usp, Protein ultraspiracle, Drosophila melanogaster

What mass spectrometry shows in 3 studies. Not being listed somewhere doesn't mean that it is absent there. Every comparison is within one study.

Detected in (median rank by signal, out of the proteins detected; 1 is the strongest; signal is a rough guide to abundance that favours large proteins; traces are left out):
- prepupa; rank 2600 of 6900 (1 study)
- larva; rank 2700 of 5000 (1 study)
- S2R+ cells; rank 2500 of 4200 (1 study)

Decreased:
- P. entomophila infection (16 h) vs uninfected, in dissected guts of adult female Drosophila melanogaster: 1.5-fold (n=5)